ilvE (Probable branched-chain-amino-acid aminotransferase), Streptomyces coelicolor [O86505]

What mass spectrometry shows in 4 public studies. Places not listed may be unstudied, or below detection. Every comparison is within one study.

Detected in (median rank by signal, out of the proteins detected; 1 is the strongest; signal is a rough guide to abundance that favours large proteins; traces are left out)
• cultured cells	rank 560 of 1900 (4 studies, 260 to 1100)

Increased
• strain 2H1A vs wild type [Streptomyces coelicolor colonies grown on SFM agar]: 1.7× (n=3)
• strain 2H1I vs wild type [Streptomyces coelicolor colonies grown on SFM agar]: 4.3× (n=3)
• strain 8H1B vs wild type [Streptomyces coelicolor colonies grown on SFM agar]: 1.7× (n=3)
• strain 9H1A vs wild type [Streptomyces coelicolor colonies grown on SFM agar]: 5.5× (n=3)
• strain 9H1B vs wild type [Streptomyces coelicolor colonies grown on SFM agar]: 1.7× (n=3)